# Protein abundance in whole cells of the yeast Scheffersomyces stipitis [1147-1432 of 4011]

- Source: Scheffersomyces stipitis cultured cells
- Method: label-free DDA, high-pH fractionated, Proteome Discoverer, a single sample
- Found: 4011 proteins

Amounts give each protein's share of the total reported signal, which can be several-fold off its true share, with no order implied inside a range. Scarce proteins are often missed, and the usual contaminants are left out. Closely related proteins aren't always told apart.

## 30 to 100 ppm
Aspartate aminotransferase (AAT22) [A3GGD7]; Aldose reductase (AKR4) [A3LX80]; Clathrin assembly complex beta adaptin component (APL6) [A3LTL8]; 2-dehydro-3-deoxy-phosphoheptonate aldolase (Putative) (ARO3.2) [A3GFJ1]; Actin-related protein 8 (ARP8) [A3GFF1]; Cation-transporting ATPase (ATC9) [A3LTI4]; 1-acyl dihydroxyacetone phosphate reductase (AYR2) [A3LZX3]; Bud Emergence Mediator (BEM1) [A3GGC1]; Geranylgeranyl transferase type-2 subunit beta (BET2.2) [A3GH05]; Apoptosis antagonizing transcription factor (BFR2) [A3GIA8]; Putative short chain dehydrogenase (CAD3) [A3GGQ8]; Basic-leucine zipper transcription factor (CAP1) [A3GHB6]; Ceramide glucosyltransferase (CAT2) [A3GG88]; Cell division control protein (CDC28) [A3LXZ6]; Translation initiation factor 4F, cap-binding subunit (EIF-4E) and related cap-binding proteins (CDC33) [A3LVT3]; Chitin biosynthesis protein CHS5 (CAL3 protein) (CHS5) [A3LT59]; Probable cytosolic iron-sulfur protein assembly protein 1 (CIA1) [A3LVM1]; Choline kinase (CKT1) [A3GHF6]; Hexaprenyl pyrophosphate synthetase, mitochondrial (HPS) (COQ1) [A3GH30]; Cysteine desulfurase Selenocysteine lyase (CSD2) [A3M0E3]; ATP-dependent RNA helicase DBP10 (DBP10) [A3LZT3]; Glutamate decarboxylase (DCE1) [A3GHR1]; Phospholipid-transporting ATPase (DNF1) [A3LZD5]; Dipeptidyl peptidase 3 (DPP3) [A3LRF8]; 3-methyl-2-oxobutanoate hydroxymethyltransferase (ECM31) [A3GFD5]; Extra Cellular Matrix protein (ECM4) [A3LR21]; rRNA-processing protein EFG1 (EFG1) [A3LNR4].
Epsin N-terminal homology-containing protein (ENT3) [A3LUL4]; Squalene epoxidase(Monooxygenase), erosterol biosynthesis (ERG1) [A3LQE6]; Peptidyl-prolyl cis-trans isomerase (ESS1.1) [A3LXA6]; Flap endonuclease 1 (FEN1) [A3M056]; Plasma membrane iron permease (FTR1) [A3LXM5]; Glutamate decarboxylase 2 (GAD2) [A3LP27]; Galactokinase (GAL1) [A3LR62]; Galactose-1-phosphate uridylyltransferase (GAL7) [A3LR66]; General amino acid permease (GAP1.5) [A3LVE5]; Amino acid permease (GAP1.6) [A3LWY1]; Translation initiation factor eIF-2B epsilon subunit, GEF (GCD6) [A3LQE7]; NAD-specific glutamate dehydrogenase (GDH2) [A3LVW5]; Transferase activity, transferring hexosyl groups (GLG1) [A3GFI3]; Gluconokinase (GLK2) [A3LUB2]; Glucosamine 6-phosphate N-acetyltransferase (GNA1) [A3LRR2]; Protein induced by osmotic stress (GRP3.1) [A3LWG4]; Glutathione synthetase (GSH2) [A3LSH4]; Glutathione S-transferase (GST2) [A3GGI2]; Inosine triphosphate pyrophosphatase (HAM1) [A3LVK6]; 1-(5-phosphoribosyl)-5-[(5-phosphoribosylamino)methylideneamino] imidazole-4-carboxamide isomerase (HIS4) [A3GF99]; 60S ribosomal protein required for integrity of mitrcondrial genome (IMG2) [A3GF52]; DNA ATP-dependent helicase (INO80) [A3LP57]; Iron-sulfur cluster assembly protein (ISU1) [A3LPI0]; ATPase component of a four subunit chromatin remodeling complex (ISW1.2) [A3GFQ5]; Glycolipid 2-alpha-mannosyltransferase (Alpha-1,2-mannosyltransferase) (KRE2) [A3LNY8]; Glucan synthase subunit involved in cell wall assembly (KRE8) [A3LPW0]; Role in phospholipid translocation across the plasma membrane (LEM3) [A3GG49].
Lysine acetyltransferase (Lysine N(6)-acetyltransferase) (LAT) (LYC1) [A3GF38]; Essential for cell growth and replication of M dsRNA virus contains four beta-transducin repeats (MAK11) [A3GF77]; Methionine aminopeptidase 2 (MAP2) [A3LTA9]; Serine/threonine/tyrosine protein kinase involved in chromosome segregation (MCK1) [A3LV60]; DNA replication licensing factor MCM7 (MCM7) [A3LTZ2]; Multidrug resistance protein 2 (MDR12) [A3LTP7]; Malate synthase (MLS1.1) [A3GHS7]; Mitochondrial ribosome large subunit protein L16 (MPRL16) [A3LMT6]; RNA splicing protein and member of the mitochondrial carrier family (MCF) (MRS4) [A3LTX0]; Phenylalanyl-tRNA synthetase alpha subunit, mitochondrial (MSF1) [A3LMT5]; Mitochondrial zinc maintenance protein 1, mitochondrial (MZM1) [A3LNG8]; Hypothetical ankyrin-repeat protein (NAS6) [A3LYB7]; NADH-ubiquinone oxidoreductase B18 subunit (Complex I-B18) (CI-B18) (NBM8) [A3GFZ5]; Glycylpeptide N-tetradecanoyltransferase (NMT1) [A3GGB7]; RNA recognition motif-containing protein (NOP4) [A3LXC4]; Negative transcriptional regulator (NOT5) [A3LQB9]; Possible Polyadenylate-binding protein (RRM superfamily) (NPL6) [A3LMU6]; Nitrogen permease reactivator protein (NPR1) [A3LNL7]; Hydrolase (NPY1) [A3LT89]; Ribosome biogenesis protein NSA1 (NSA1) [A3LVX0]; Ribosome biogenesis protein NSA2 (NSA2) [A3LQ06]; Nucleoskeletal protein (NSP2) [A3LRH6]; Predicted component of NuA3 histone acetyltransferase complex (NUA3) [A3GF88]; Nuclear pore complex protein involved in poly(A)+ RNA transport, nuclear pore distribution, and possibly in the biogenesis of functional tRNA (NUP133) [A3GG38]; Nucleoporin (NUP188) [A3LQ80]; Purine nucleoside permease (NUP3) [A3LSD8]; Nuclear pore protein (NUP82) [A3LRG4].
Nuclear pore complex protein Nup85 (NUP85) [A3GHK2]; Mitochondrial oxaloacetate carrier protein (OAC1) [A3LQ14]; Phosphatidyl-N-methylethanolamine N-methyltransferase (OPI3) [A3LQ40]; Oligosaccharyltransferase, gamma subunit (OST3) [A3LNP0]; NAPDH dehydrogenase (Old yellow enzyme) (OYE2.3) [A3LND8]; Alpha-lactalbumin (Chain 20-142) (P00709ups); Retinol-binding protein 4 (Chain 19-201) (P02753ups); Poly(A) polymerase (PAP1) [A3LZ97]; PAB1 binding protein (PBP2) [A3LRG0]; Phosphorylcholine transferase (PCT1) [A3LSW8]; Phosphoglucomutase/phosphomannomutase (PGM3) [A3LZK5]; 4-nitrophenylphosphatase (PHO13) [A3LPM6]; SHNi-TPR domain-containing protein (PICST_12169) [A3LXB4]; Transcription-associated protein 1 (PICST_167) [A3LV04]; VAMP-associated protein (PICST_22250) [A3LTB0]; SAP domain-containing protein (PICST_22536) [A3LTZ4]; Uncharacterized protein (PICST_28693) [A3GGQ2]; CAP-Gly domain-containing protein (PICST_30513) [A3LR02]; Glutaredoxin domain-containing protein (PICST_30564) [A3LR51]; Pore and endoplasmic reticulum protein of 33 kDa (PICST_30567) [A3LR54]; Uncharacterized protein (PICST_30859) [A3LRY7]; Signal recognition particle subunit SRP14 (PICST_30929) [A3LS55]; ABC1 domain-containing protein (PICST_32202) [A3LVP9]; Cytochrome B pre-mRNA-processing protein 6 (PICST_32257) [A3LVV5]; TPR_REGION domain-containing protein (PICST_32396) [A3LW97]; CRAL-TRIO domain-containing protein (PICST_32834) [A3LXJ3]; Rho-GTPase-activating protein RGD2 (PICST_33314) [A3LYV4].
Ubiquitin-like domain-containing protein (PICST_33473) [A3LZA7]; Uncharacterized protein (PICST_33737) [A3M002]; Peptide N-acetyl transferase (PICST_33834) [A3M098]; t-SNARE coiled-coil homology domain-containing protein (PICST_34970) [A3LNU7]; RRM domain-containing protein (PICST_35114) [A3LPJ8]; BRCT domain-containing protein (PICST_35815) [A3LT44]; DUF866-domain-containing protein (PICST_36010) [A3LU35]; Proteasome subunit beta (PICST_36375) [A3LVY9]; Cystathionine gamma-synthase (PICST_36608) [A3LX62]; Proteasome subunit (PICST_36661) [A3LXE3]; PDCD2_C domain-containing protein (PICST_36788) [A3LY40]; Protein RER1 (PICST_36928) [A3LYU5]; Prefoldin subunit 4 (PICST_37933) [A3GF37]; zf-Tim10_DDP domain-containing protein (PICST_38239) [A3GET6]; Proteasome subunit (PICST_38885) [A3GGN3]; Pal1 cell morphology protein (PICST_39747) [A3GH93]; RRM domain-containing protein (PICST_40400) [A3LQM8]; Bromo domain-containing protein (PICST_42490) [A3LMT3]; Tom7-domain-containing protein (PICST_43342) [A3LSC4]; Protein kinase domain-containing protein (PICST_43429) [A3LQX1]; Uncharacterized protein (PICST_45102) [A3LUL9]; RRM domain-containing protein (PICST_45495) [A3LU30]; Putative_PNPOx domain-containing protein (PICST_46124) [A3LVD9]; Sm domain-containing protein (PICST_46810) [A3LVG0]; F1F0-ATPase complex assembly protein (PICST_47115) [A3LWI5]; Replication protein A C-terminal domain-containing protein (PICST_47651) [A3LYC8]; BSD domain-containing protein (PICST_47663) [A3LWP9].
Glutaredoxin domain-containing protein (PICST_48859) [A3LWS1]; Mitochondrial pyruvate carrier (PICST_49478) [A3LYW4]; Uncharacterized protein (PICST_49775) [A3LYS7]; peptidylprolyl isomerase (PICST_50233) [A3M003]; RRM domain-containing protein (PICST_50467) [A3M0M8]; Presequence translocated-associated motor subunit PAM17 (PICST_50505) [A3LZW7]; Complex 1 LYR protein domain-containing protein (PICST_51359) [A3GF43]; Prefoldin subunit 6 (PICST_51362) [A3GGY3]; Chalcone_isomerase domain-containing protein (PICST_51763) [A3GET2]; HNRNP arginine N-methyltransferase (PICST_51802) [A3GGS1]; Periodic tryptophan protein (PICST_53071) [A3GH45]; Translation machinery-associated protein 20 (PICST_53664) [A3GH77]; Delta-aminolevulinic acid dehydratase (PICST_54024) [A3LN97]; MaoC-like domain-containing protein (PICST_54590) [A3LP44]; 37S ribosomal protein MRP2, mitochondrial (PICST_55643) [A3LQN0]; DNA ligase (PICST_56005) [A3LP53]; Small ribosomal subunit protein uS13m (PICST_57353) [A3LSH2]; Small ribosomal subunit protein uS19m (PICST_57474) [A3LSJ1]; SET domain-containing protein (PICST_57570) [A3LS35]; Membrane insertase YidC/Oxa/ALB C-terminal domain-containing protein (PICST_57776) [A3LSE2]; Uncharacterized protein (PICST_58171) [A3LU63]; Peroxisomal biogenesis factor 11 (PICST_59339) [A3LTB9]; Nucleolar protein 12 (PICST_59522) [A3LT57]; Cystathionine gamma-synthase (PICST_59680) [A3LTQ0]; Mitochondrial ribosomal protein S16 (PICST_60011) [A3LWG1]; Sec8_exocyst domain-containing protein (PICST_60298) [A3LUX9]; Vacuolar protein sorting-associated protein 4 (PICST_60303) [A3LVF1].
GTP-binding protein ryh1 (PICST_61694) [A3LXT6]; Proteasome subunit beta (PICST_62487) [A3LY94]; Ribosomal_L30 domain-containing protein (PICST_62698) [A3LXY8]; EMC1_C domain-containing protein (PICST_63104) [A3LZ74]; Aminotran_1_2 domain-containing protein (PICST_63214) [A3LYZ5]; Ribosomal protein bL31m N-terminal domain-containing protein (PICST_63415) [A3LZ91]; Uncharacterized protein (PICST_64467) [A3M0I4]; TPR_REGION domain-containing protein (PICST_65039) [A3GHW4]; Bud site selection protein 5 (PICST_65220) [A3LPA7]; PH domain-containing protein (PICST_65256) [A3LPR5]; SAM domain-containing protein (PICST_65878) [A3LX24]; Ribosomal_L5_C domain-containing protein (PICST_66010) [A3LYH4]; Uncharacterized protein (PICST_66033) [A3LYQ2]; Uncharacterized protein (PICST_66507) [A3GGP8]; MICOS complex subunit (PICST_66655) [A3GHQ5]; DUF1279 domain-containing protein (PICST_66772) [A3LMZ5]; BZIP domain-containing protein (PICST_66810) [A3LN75]; RNA binding protein (PICST_66941) [A3LP37]; Transmembrane Ca2+ transporter (PICST_67039) [A3LPV1]; Dolichyl-diphosphooligosaccharide--protein glycosyltransferase subunit 2 (PICST_67274) [A3LRE7]; Myb-like transcription factor (PICST_67483) [A3LT22]; Vacuolar protein sorting-associated protein 74 (PICST_67545) [A3LTF7]; Uncharacterized protein (PICST_67724) [A3LUN8]; Golgi to ER traffic protein 4 (PICST_67811) [A3LVA6]; RRM domain-containing protein (PICST_67901) [A3LW10]; Pore membrane protein of 33 kDa (PICST_68064) [A3LXE0]; Nudix hydrolase domain-containing protein (PICST_68309) [A3LZ25].
Nuclear polyadenylated RNA-binding protein 4 (PICST_68431) [A3LZT4]; WD_REPEATS_REGION domain-containing protein (PICST_69662) [A3GHB2]; U3 small nucleolar ribonucleoprotein protein MPP10 (PICST_70098) [A3LN05]; 1,3-beta-glucanosyltransferase (PICST_70211) [A3LQN9]; 60S ribosomal export protein NMD3 (PICST_70663) [A3LPA2]; Uncharacterized protein (PICST_71341) [A3LRE2]; Bms1-type G domain-containing protein (PICST_71429) [A3LSG3]; Histone deacetylase (PICST_71431) [A3LR32]; Signal peptidase complex subunit 2 (PICST_72181) [A3LSW1]; Helicase ATP-binding domain-containing protein (PICST_73544) [F5Y6K2]; ENTH domain-containing protein (PICST_75881) [A3LN40]; M16C_associated domain-containing protein (PICST_76282) [A3LQ15]; Uncharacterized protein (PICST_76584) [A3LNA8]; Uncharacterized protein (PICST_76726) [A3LRA0]; Uncharacterized protein (PICST_77241) [A3LSL0]; CP-type G domain-containing protein (PICST_77411) [A3LTA3]; Nuclear pore protein (PICST_77577) [A3LTB4]; 1-acyl-sn-glycerol-3-phosphate acyltransferase (PICST_77657) [A3LUD6]; AMP-binding domain-containing protein (PICST_78107) [A3LUY3]; Phosphatidate cytidylyltransferase (PICST_78259) [A3LVH0]; Flavodoxin (PICST_79909) [A3M050]; TOG domain-containing protein (PICST_80533) [A3GGY8]; Serine/threonine-protein phosphatase (PICST_81790) [A3LP07]; U3 small nucleolar RNA-associated protein 8 (PICST_82388) [A3LNG7]; CN hydrolase domain-containing protein (PICST_82428) [A3LRU7]; Ribosome biogenesis protein NOP53 (PICST_83183) [A3LT47]; 60S ribosome subunit biogenesis protein NIP7 (PICST_83504) [A3LT92].
Alpha N-terminal protein methyltransferase 1 (PICST_83711) [A3LWD7]; Serine/threonine-protein phosphatase 2A 56 kDa regulatory subunit (PICST_84038) [A3LW01]; Ubiquitin domain-containing protein DSK2 (PICST_85034) [A3LZ40]; Peroxidase (PICST_85478) [A3LZW5]; HTH La-type RNA-binding domain-containing protein (PICST_8645) [A3LSK9]; Multiple RNA-binding domain-containing protein 1 (PICST_86797) [A3GHA2]; Ribosomal_S7 domain-containing protein (PICST_87815) [A3LQM6]; Brix domain-containing protein (PICST_88417) [A3LS21]; Uncharacterized protein (PICST_88527) [A3LR96]; WD_REPEATS_REGION domain-containing protein (PICST_89153) [A3LU49]; Phosphoglycerate mutase (PMU3) [A3LQ75]; Predicted RNA-binding protein Pno1p interacting with Nob1p and involved in 26S proteasome assembly (PNO1) [A3GI99]; Endonuclease (PNU1) [A3LZH1]; DNA polymerase (POL1) [A3GHL1]; DNA-binding protein (RAP1) [A3LW54]; RNA polymerase II core subunit (RBP11) [A3LX93]; DNA replication factor C (RCF3) [A3LVH9]; DNA-directed RNA polymerase subunit beta (RET1) [A3LP81]; Cortical Rho GTPase activating protein (RGD1) [A3GFQ9]; Ras-related small GTPase, Rho type (RHO2) [A3LYI1]; Ribosomal lysine N-methyltransferase 4 (RMS1) [A3LR35]; DNA-directed RNA polymerases small subunit (RPC10) [A3GGV5]; Ribulose-phosphate 3-epimerase (RPE1) [A3M0L9]; Cytosolic large ribosomal subunit (RPL39B) [A3LQI9]; Ribosomal RNA processing 3'-5' exonuclease (RRP6) [A3GG05]; Disrupter of silencing SAS10 part of small (Ribosomal) subunit (SSU) processosome (Contains U3 snoRNA) Something About Silencing 10 (SAS10) [A3GGF1]; Putative cytochrome C oxidase assembly protein (SCO1) [A3LS34].
Soluble Cell Wall protein (SCW4.1) [A3LW55]; Ribosome quality control complex subunit 2 (SDCG1) [A3LV82]; Regulatory subunit for the mitotic function of type I protein phosphatase (SDS2) [A3LUI8]; Subunit of ER protein-translocation complex (SEC62) [A3LXK7]; Signal recognition particle subunit (SEC65) [A3LV98]; Protein involved in vesicle formation at the endoplasmic reticulum (SED4) [A3LV37]; Sericin-2 (Silk gum protein 2) (SER2) [A3M0E0]; Protein SEY1 (SEY1) [A3LWM9]; Sec-24-like membrane protein involved in ER to Golgi vesicular transport (SFB3) [A3LN83]; Putative transcription factor (SFL1) [A3LY01]; Suppressor of lethality protein (SHP1) [A3LVA1]; Synaptobrevin/VAMP-like protein (SNC2) [A3GI54]; Non-specific serine/threonine protein kinase (SNF1) [A3LZ69]; 5'-AMP-activated protein kinase, gamma subunit (SNF4) [A3LRG2]; Manganese superoxide dismutase (SOD4.1) [A3LVR9]; Polyol dehydrogenase (SOR1) [A3LUQ0]; AdoMet-dependent rRNA methyltransferase SPB1 (SPB1) [A3LXQ0]; Spliced mRNA and Cell cycle regulated protein (SRC1) [A3LRI9]; Serine/threonine protein kinase (STK1) [A3LPD4]; Component of SWI/SNF global activator complex (SWI1) [A3LSS2]; TFIID and SAGA subunit (TAF5) [A3M063]; Mitochondrial import inner membrane translocase subunit TIM23 (TIM23) [A3LU66]; TATA-binding protein-interacting protein (TIP120) [A3GEW2]; Translation machinery-associated protein 22 (TMA22) [A3LSY0]; Transporter of Nicotinic Acid (TNA13) [A3LXR2]; DNA topoisomerase 2 (TOP2) [A3GF24]; cAMP-dependent protein kinase catalytic subunit (TPK2) [A3LYD5].
tRNA (guanine-N(7)-)-methyltransferase non-catalytic subunit TRM82 (TRM82) [A3LPG0]; Thioredoxin (TRX3) [A3GG43]; 3-oxo-5a-steroid 4-dehydrogenase (TSC13) [A3GGS3]; PRK domain-containing protein (URK2) [A3GFV2]; U3 snoRNP protein (UTP21) [A3LUK4]; Part of small (Ribosomal) subunit (SSU) processosome (Contains U3 snoRNA) (UTP5) [A3GI81]; V-type proton ATPase subunit (VMA6) [A3LSU9]; Vacuolar ATPase V1 domain subunit D (VMA8) [A3GF08]; V-type proton ATPase subunit a (VPH1) [A3GF60]; Vacuolar protein sorting-associated protein (VPS13) [A3GH59]; Rab5-like GTPase (VPS21) [A3LZ12]; Vacuolar protein sorting associated protein (VPS45) [A3LRH9]; D-xylulokinase (XKS1) [A3GF74]; Valine--pyruvate aminotransferase (YEY2) [A3LUQ7]; Fumarylacetoacetate hydralase (YNQ8) [A3GGU8]; GTP-binding protein of the rab/ypt family (YPT52) [A3GGS8].